== CD630_04220 – Conjugative transposon protein Tn1549-like, CTn2-Orf17 in Clostridioides difficile ==

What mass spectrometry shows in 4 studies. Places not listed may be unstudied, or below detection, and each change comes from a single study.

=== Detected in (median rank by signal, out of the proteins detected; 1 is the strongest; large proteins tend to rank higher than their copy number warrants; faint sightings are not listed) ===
  cultured cells: no. 640 of 1300 (2 studies, 500 to 780)

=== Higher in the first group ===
  co-culture with Agathobacter rectalis vs mono-culture — Clostridioides difficile 630 grown anaerobically in mGAM medium — 1.5x (n=4)

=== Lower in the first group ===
  spores vs vegetative cells — spores of Clostridioides difficile 630 vs vegetative cells of Clostridioides difficile 630 grown in culture — 17x (n=3)